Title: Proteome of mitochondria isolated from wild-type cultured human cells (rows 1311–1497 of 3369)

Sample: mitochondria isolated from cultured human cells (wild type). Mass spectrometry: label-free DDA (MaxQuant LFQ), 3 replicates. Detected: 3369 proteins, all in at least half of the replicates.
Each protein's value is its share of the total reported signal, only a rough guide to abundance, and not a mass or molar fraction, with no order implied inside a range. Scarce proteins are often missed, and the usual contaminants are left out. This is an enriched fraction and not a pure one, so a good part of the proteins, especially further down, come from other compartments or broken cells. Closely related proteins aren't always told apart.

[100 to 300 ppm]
* ARL6IP5, PRA1 family protein 3 [O75915] | usual location: endoplasmic reticulum and cell membrane
* DNAJA2, DnaJ homolog subfamily A member 2 [O60884] | usual location: membrane
* EXD2, Exonuclease 3'-5' domain-containing protein 2 [Q9NVH0] | usual location: mitochondrion and nucleus
* LAMTOR2, Ragulator complex protein LAMTOR2 [Q9Y2Q5] | usual location: late endosome membrane and lysosome
* MARCHF5, E3 ubiquitin-protein ligase MARCHF5 [Q9NX47] | usual location: mitochondrion and endoplasmic reticulum
* NAMPT, Nicotinamide phosphoribosyltransferase [P43490] | usual location: nucleus and cytoplasm
* NCL, Nucleolin [P19338] | usual location: nucleus and nucleolus
* NOMO1, BOS complex subunit NOMO1 [Q15155] | usual location: endoplasmic reticulum
* PRXL2A, Peroxiredoxin-like 2A [Q9BRX8] | usual location: cytoplasm and secreted
* PTCD1, Pentatricopeptide repeat-containing protein 1, mitochondrial [O75127] | usual location: mitochondrion
* RUVBL1, RuvB-like 1 [Q9Y265] | usual location: nucleus and nucleoplasm
* SF3B1, Splicing factor 3B subunit 1 [O75533] | usual location: nucleus
* SNAP29, Synaptosomal-associated protein 29 [O95721] | usual location: cytoplasm and Golgi
* TOR1A, Torsin-1A [O14656] | usual location: endoplasmic reticulum and nucleus

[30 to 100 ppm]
* ABCB6, ATP-binding cassette sub-family B member 6 [Q9NP58] | usual location: cell membrane and mitochondrion
* ABCE1, ATP-binding cassette sub-family E member 1 [P61221] | usual location: cytoplasm and mitochondrion
* ABCF1, ATP-binding cassette sub-family F member 1 [Q8NE71] | usual location: cytoplasm and nucleus
* ABR, Active breakpoint cluster region-related protein [Q12979] | usual location: cell projection and dendritic spine
* ADAM10, Disintegrin and metalloproteinase domain-containing protein 10 [O14672] | usual location: cell membrane and Golgi
* ADPGK, ADP-dependent glucokinase [Q9BRR6] | usual location: secreted
* AHNAK, Neuroblast differentiation-associated protein AHNAK [Q09666] | usual location: nucleus
* ANO6, Anoctamin-6 [Q4KMQ2] | usual location: cell membrane
* ARF1/ARF3, ADP-ribosylation factor 1 [P84077] | usual location: Golgi and synapse
* ARF6, ADP-ribosylation factor 6 [P62330] | usual location: cytoplasm and cytosol
* ARG2, Arginase-2, mitochondrial [P78540] | usual location: mitochondrion
* ARPC5L, Actin-related protein 2/3 complex subunit 5-like protein [Q9BPX5] | usual location: cytoplasm and cytoskeleton
* ASAH1, Acid ceramidase [Q13510] | usual location: lysosome and secreted
* ASPH, Aspartyl/asparaginyl beta-hydroxylase [Q12797] | usual location: endoplasmic reticulum and sarcoplasmic reticulum membrane
* ATIC, Bifunctional purine biosynthesis protein ATIC [P31939] | usual location: cytoplasm and cytosol
* ATP11C, Phospholipid-transporting ATPase IG [Q8NB49] | usual location: cell membrane and endoplasmic reticulum
* ATP6AP2, Renin receptor [O75787] | usual location: endoplasmic reticulum and lysosome
* ATP6V1D, V-type proton ATPase subunit D [Q9Y5K8] | usual location: membrane and cytoplasmic vesicle
* ATPAF1, ATP synthase mitochondrial F1 complex assembly factor 1 [Q5TC12] | usual location: mitochondrion
* B3GAT3, Galactosylgalactosylxylosylprotein 3-beta-glucuronosyltransferase 3 [O94766] | usual location: Golgi
* BANF1, Barrier-to-autointegration factor [O75531] | usual location: nucleus and chromosome
* BLMH, Bleomycin hydrolase [Q13867] | usual location: cytoplasm and cytoplasmic granule
* BNIP1, Vesicle transport protein SEC20 [Q12981] | usual location: endoplasmic reticulum and mitochondrion
* CAND1, Cullin-associated NEDD8-dissociated protein 1 [Q86VP6] | usual location: cytoplasm and nucleus
* CD99, CD99 antigen [P14209] | usual location: membrane
* CLIC1, Chloride intracellular channel protein 1 [O00299] | usual location: nucleus and cytoplasm
* COA1, Cytochrome c oxidase assembly factor 1 homolog [Q9GZY4] | usual location: mitochondrion
* COMTD1, Catechol O-methyltransferase domain-containing protein 1 [Q86VU5] | usual location: membrane
* CRAT, Carnitine O-acetyltransferase [P43155] | usual location: endoplasmic reticulum and peroxisome
* CTNNAL1, Alpha-catulin [Q9UBT7] | usual location: cytoplasm and cytoskeleton
* CTSL, Procathepsin L [P07711] | usual location: lysosome and apical cell membrane
* CTSZ, Cathepsin Z [Q9UBR2] | usual location: lysosome
* DBN1, Drebrin [Q16643] | usual location: cytoplasm and cell projection
* DCTN2, Dynactin subunit 2 [Q13561] | usual location: cytoplasm and cytoskeleton
* DDX6, Probable ATP-dependent RNA helicase DDX6 [P26196] | usual location: cytoplasm and p-body
* DHRS4, Dehydrogenase/reductase SDR family member 4 [Q9BTZ2] | usual location: peroxisome and nucleus
* DLG1, Disks large homolog 1 [Q12959] | usual location: cell membrane and basolateral cell membrane
* DTYMK, Thymidylate kinase [P23919]
* ECHDC1, Ethylmalonyl-CoA decarboxylase [Q9NTX5] | usual location: cytoplasm and cytosol
* EIF2S3/EIF2S3B, Eukaryotic translation initiation factor 2 subunit 3 [P41091] | usual location: cytoplasm and cytosol
* EIF4A3, Eukaryotic initiation factor 4A-III [P38919] | usual location: nucleus and cytoplasm
* EIF4G1, Eukaryotic translation initiation factor 4 gamma 1 [Q04637] | usual location: cytoplasm and nucleus
* EIF4H, Eukaryotic translation initiation factor 4H [Q15056] | usual location: cytoplasm and perinuclear region
* EIF6, Eukaryotic translation initiation factor 6 [P56537] | usual location: cytoplasm and nucleus
* EPB41L5, Band 4.1-like protein 5 [Q9HCM4] | usual location: cytoplasm and cell junction
* EXOC4, Exocyst complex component 4 [Q96A65] | usual location: midbody and midbody ring
* EXOC5, Exocyst complex component 5 [O00471] | usual location: cytoplasm and midbody
* FAM3C, Protein FAM3C [Q92520] | usual location: secreted and cytoplasmic vesicle
* FARSB, Phenylalanine--tRNA ligase beta subunit [Q9NSD9] | usual location: cytoplasm
* FKBP14, Peptidyl-prolyl cis-trans isomerase FKBP14 [Q9NWM8] | usual location: endoplasmic reticulum
* FUCA2, Plasma alpha-L-fucosidase [Q9BTY2] | usual location: secreted
* GALNS, N-acetylgalactosamine-6-sulfatase [P34059] | usual location: lysosome
* GCAT, 2-amino-3-ketobutyrate coenzyme A ligase, mitochondrial [O75600] | usual location: mitochondrion and nucleus
* GHITM, Growth hormone-inducible transmembrane protein [Q9H3K2] | usual location: mitochondrion
* GK/GK3, Glycerol kinase [P32189] | usual location: mitochondrion and nucleus
* GLIPR2, Golgi-associated plant pathogenesis-related protein 1 [Q9H4G4] | usual location: Golgi
* GM2A, Ganglioside GM2 activator [P17900] | usual location: lysosome
* GNPAT, Dihydroxyacetone phosphate acyltransferase [O15228] | usual location: peroxisome
* GPAA1, GPI-anchor transamidase component GPAA1 [O43292] | usual location: endoplasmic reticulum
* GSR, Glutathione reductase, mitochondrial [P00390] | usual location: mitochondrion and cytoplasm
* GXYLT1, Glucoside xylosyltransferase 1 [Q4G148] | usual location: membrane
* HDHD3, Haloacid dehalogenase-like hydrolase domain-containing protein 3 [Q9BSH5]
* HINT1, Adenosine 5'-monophosphoramidase HINT1 [P49773] | usual location: cytoplasm and nucleus
* HIP1, Huntingtin-interacting protein 1 [O00291] | usual location: cytoplasm and nucleus
* HIP1R, Huntingtin-interacting protein 1-related protein [O75146] | usual location: cytoplasm and perinuclear region
* HMGA1, High mobility group protein HMG-I/HMG-Y [P17096] | usual location: nucleus and chromosome
* HMGA2, High mobility group protein HMGI-C [P52926] | usual location: nucleus
* HMGCL, Hydroxymethylglutaryl-CoA lyase, mitochondrial [P35914] | usual location: mitochondrion and peroxisome
* HMGCS1, Hydroxymethylglutaryl-CoA synthase, cytoplasmic [Q01581] | usual location: cytoplasm
* HNRNPA1/HNRNPA1L2, Heterogeneous nuclear ribonucleoprotein A1 [P09651] | usual location: nucleus and cytoplasm
* HSPA4, Heat shock 70 kDa protein 4 [P34932] | usual location: cytoplasm
* IARS1, Isoleucine--tRNA ligase, cytoplasmic [P41252] | usual location: cytoplasm and cytosol
* IGF2BP3, Insulin-like growth factor 2 mRNA-binding protein 3 [O00425] | usual location: nucleus and cytoplasm
* IGF2R, Cation-independent mannose-6-phosphate receptor [P11717] | usual location: Golgi and endosome membrane
* ILF2, Interleukin enhancer-binding factor 2 [Q12905] | usual location: nucleus and nucleolus
* ISCA1, Iron-sulfur cluster assembly 1 homolog, mitochondrial [Q9BUE6] | usual location: mitochondrion
* ISCA2, Iron-sulfur cluster assembly 2 homolog, mitochondrial [Q86U28] | usual location: mitochondrion
* ITGA2, Integrin alpha-2 [P17301] | usual location: membrane
* ITGA6, Integrin alpha-6 [P23229] | usual location: cell membrane
* ITPR2, Inositol 1,4,5-trisphosphate-gated calcium channel ITPR2 [Q14571] | usual location: endoplasmic reticulum and cytoplasmic vesicle
* LAMTOR4, Ragulator complex protein LAMTOR4 [Q0VGL1] | usual location: lysosome
* LBR, Delta(14)-sterol reductase LBR [Q14739] | usual location: nucleus and endoplasmic reticulum
* LMF2, Lipase maturation factor 2 [Q9BU23] | usual location: endoplasmic reticulum
* LONP2, Lon protease homolog 2, peroxisomal [Q86WA8] | usual location: peroxisome
* LRRC1, Leucine-rich repeat-containing protein 1 [Q9BTT6] | usual location: cytoplasm and membrane
* LYRM4, LYR motif-containing protein 4 [Q9HD34] | usual location: mitochondrion and nucleus
* M6PR, Cation-dependent mannose-6-phosphate receptor [P20645] | usual location: lysosome
* MACF1, Microtubule-actin cross-linking factor 1, isoforms 1/2/3/4/5 [Q9UPN3] | usual location: cytoplasm and cytoskeleton
* MAPRE1, Microtubule-associated protein RP/EB family member 1 [Q15691] | usual location: cytoplasm and cytoskeleton
* MARS1, Methionine--tRNA ligase, cytoplasmic [P56192] | usual location: cytoplasm and cytosol
* MBOAT7, Membrane-bound acylglycerophosphatidylinositol O-acyltransferase MBOAT7 [Q96N66] | usual location: endoplasmic reticulum
* MFN1, Mitofusin-1 [Q8IWA4] | usual location: mitochondrion and cytoplasm
* MPDZ, Multiple PDZ domain protein [O75970] | usual location: cell membrane and apical cell membrane
* MRPL32, Large ribosomal subunit protein bL32m [Q9BYC8] | usual location: mitochondrion
* MRPL54, Large ribosomal subunit protein mL54 [Q6P161] | usual location: mitochondrion
* MVB12B, Multivesicular body subunit 12B [Q9H7P6] | usual location: endosome and late endosome membrane
* MXRA7, Matrix-remodeling-associated protein 7 [P84157] | usual location: membrane
* NAPG, Gamma-soluble NSF attachment protein [Q99747] | usual location: membrane and Golgi
* NARS2, Asparaginyl-tRNA synthetase [Q96I59] | usual location: mitochondrion
* NDUFAB1, Acyl carrier protein, mitochondrial [O14561] | usual location: mitochondrion
* NDUFAF7, Protein arginine methyltransferase NDUFAF7, mitochondrial [Q7L592] | usual location: mitochondrion
* NECTIN2, Nectin-2 [Q92692] | usual location: cell membrane
* NUCB1, Nucleobindin-1 [Q02818] | usual location: Golgi and cytoplasm
* NUDCD1, NudC domain-containing protein 1 [Q96RS6] | usual location: cytoplasm and nucleus
* PABPC4, Polyadenylate-binding protein 4 [Q13310] | usual location: cytoplasm
* PACSIN2, Protein kinase C and casein kinase substrate in neurons protein 2 [Q9UNF0] | usual location: cytoplasm and cytoskeleton
* PCCA, Propionyl-CoA carboxylase alpha chain, mitochondrial [P05165] | usual location: mitochondrion
* PDCD5, Programmed cell death protein 5 [O14737]
* PDE8A, High affinity cAMP-specific and IBMX-insensitive 3',5'-cyclic phosphodiesterase 8A [O60658]
* PEX3, Peroxisomal biogenesis factor 3 [P56589] | usual location: peroxisome
* PIGK, GPI-anchor transamidase [Q92643] | usual location: endoplasmic reticulum
* PIP4K2C, Phosphatidylinositol 5-phosphate 4-kinase type-2 gamma [Q8TBX8] | usual location: endoplasmic reticulum and cytoplasm
* POGLUT2, Protein O-glucosyltransferase 2 [Q6UW63] | usual location: endoplasmic reticulum
* PREPL, Prolyl endopeptidase-like [Q4J6C6] | usual location: cytoplasm and cytosol
* PRKCI, Protein kinase C iota type [P41743] | usual location: cytoplasm and membrane
* PRPF19, Pre-mRNA-processing factor 19 [Q9UMS4] | usual location: nucleus and nucleoplasm
* PSMA5, Proteasome subunit alpha type-5 [P28066] | usual location: cytoplasm and nucleus
* PTP4A2, Protein tyrosine phosphatase type IVA 2 [Q12974] | usual location: cell membrane and early endosome
* PVR, Poliovirus receptor [P15151] | usual location: cell membrane and secreted
* RAB11FIP1, Rab11 family-interacting protein 1 [Q6WKZ4] | usual location: recycling endosome and cytoplasmic vesicle
* RAB22A, Ras-related protein Rab-22A [Q9UL26] | usual location: endosome membrane and cell membrane
* RAB31, Ras-related protein Rab-31 [Q13636] | usual location: Golgi and early endosome
* RAB5A, Ras-related protein Rab-5A [P20339] | usual location: cell membrane and early endosome membrane
* RAB9A, Ras-related protein Rab-9A [P51151] | usual location: cell membrane and endoplasmic reticulum
* RAC3, Ras-related C3 botulinum toxin substrate 3 [P60763] | usual location: cytoplasm and endomembrane system
* RAD50, DNA repair protein RAD50 [Q92878] | usual location: nucleus and chromosome
* RALB, Ras-related protein Ral-B [P11234] | usual location: cell membrane and midbody
* RANBP1, Ran-specific GTPase-activating protein [P43487]
* RANBP2, E3 SUMO-protein ligase RanBP2 [P49792] | usual location: nucleus and nuclear pore complex
* RAP2C, Ras-related protein Rap-2c [Q9Y3L5] | usual location: cytoplasm and recycling endosome membrane
* RARS1, Arginine--tRNA ligase, cytoplasmic [P54136] | usual location: cytoplasm and cytosol
* RMND1, Required for meiotic nuclear division protein 1 homolog [Q9NWS8] | usual location: mitochondrion
* ROCK2, Rho-associated protein kinase 2 [O75116] | usual location: cytoplasm and cell membrane
* RPUSD3, Mitochondrial mRNA pseudouridine synthase RPUSD3 [Q6P087] | usual location: mitochondrion
* SCAMP4, Secretory carrier-associated membrane protein 4 [Q969E2] | usual location: membrane
* SCFD1, Sec1 family domain-containing protein 1 [Q8WVM8] | usual location: cytoplasm and endoplasmic reticulum
* SEC23A, Protein transport protein Sec23A [Q15436] | usual location: cytoplasmic vesicle and copii-coated vesicle membrane
* SEC23B, Protein transport protein Sec23B [Q15437] | usual location: cytoplasmic vesicle and copii-coated vesicle membrane
* SEL1L, Protein sel-1 homolog 1 [Q9UBV2] | usual location: endoplasmic reticulum
* SEPTIN9, Septin-9 [Q9UHD8] | usual location: cytoplasm and cytoskeleton
* SLC25A17, Peroxisomal membrane protein PMP34 [O43808] | usual location: cytoplasm and peroxisome
* SLC25A22, Mitochondrial glutamate carrier 1 [Q9H936] | usual location: mitochondrion
* SPTLC1, Serine palmitoyltransferase 1 [O15269] | usual location: endoplasmic reticulum
* SQOR, Sulfide:quinone oxidoreductase, mitochondrial [Q9Y6N5] | usual location: mitochondrion
* SQSTM1, Sequestosome-1 [Q13501] | usual location: cytoplasmic vesicle and autophagosome
* SRP54, Signal recognition particle subunit SRP54 [P61011] | usual location: nucleus and cytoplasm
* STIP1, Stress-induced-phosphoprotein 1 [P31948] | usual location: cytoplasm and nucleus
* STXBP3, Syntaxin-binding protein 3 [O00186] | usual location: cytoplasm and cytosol
* SYNE1, Nesprin-1 [Q8NF91] | usual location: nucleus and cytoplasm
* TARS1, Threonine--tRNA ligase 1, cytoplasmic [P26639] | usual location: cytoplasm
* TBC1D10B, TBC1 domain family member 10B [Q4KMP7] | usual location: cytoplasm and cell membrane
* THEM4, Acyl-coenzyme A thioesterase THEM4 [Q5T1C6] | usual location: cell membrane and cell projection
* TIMM21, Mitochondrial import inner membrane translocase subunit Tim21 [Q9BVV7] | usual location: mitochondrion
* TMT1A, Thiol S-methyltransferase TMT1A [Q9H8H3] | usual location: lipid droplet and endoplasmic reticulum
* TOMM7, Mitochondrial import receptor subunit TOM7 homolog [Q9P0U1] | usual location: mitochondrion
* TOP2A, DNA topoisomerase 2-alpha [P11388] | usual location: cytoplasm and nucleus
* TOR1AIP1, Torsin-1A-interacting protein 1 [Q5JTV8] | usual location: nucleus
* TOR1B, Torsin-1B [O14657] | usual location: endoplasmic reticulum and nucleus
* TTC19, Tetratricopeptide repeat protein 19, mitochondrial [Q6DKK2] | usual location: mitochondrion
* TUBA1A/TUBA3D/TUBA3C, Tubulin alpha-1A chain [Q71U36] | usual location: cytoplasm and cytoskeleton
* TYSND1, Peroxisomal leader peptide-processing protease [Q2T9J0] | usual location: peroxisome
* UBE2D3/UBE2D2, Ubiquitin-conjugating enzyme E2 D3 [P61077] | usual location: cell membrane and endosome membrane
* UBXN4, UBX domain-containing protein 4 [Q92575] | usual location: endoplasmic reticulum and nucleus
* UFC1, Ubiquitin-fold modifier-conjugating enzyme 1 [Q9Y3C8]
* UFM1, Ubiquitin-fold modifier 1 [P61960] | usual location: nucleus and cytoplasm
* UGGT2, UDP-glucose:glycoprotein glucosyltransferase 2 [Q9NYU1] | usual location: endoplasmic reticulum
* UQCC6, Ubiquinol-cytochrome c reductase complex assembly factor 6 [Q69YU5] | usual location: mitochondrion
* USP30, Ubiquitin carboxyl-terminal hydrolase 30 [Q70CQ3] | usual location: mitochondrion
* VAMP7, Vesicle-associated membrane protein 7 [P51809] | usual location: cytoplasmic vesicle and secretory vesicle membrane
* VMA12, Vacuolar ATPase assembly protein VMA12 [Q8N511] | usual location: cytoplasmic vesicle and copi-coated vesicle membrane
* WDR1, WD repeat-containing protein 1 [O75083] | usual location: cytoplasm and cytoskeleton
* YWHAG, 14-3-3 protein gamma [P61981] | usual location: cytoplasm and cytosol
* ZW10, Centromere/kinetochore protein zw10 homolog [O43264] | usual location: cytoplasm and endoplasmic reticulum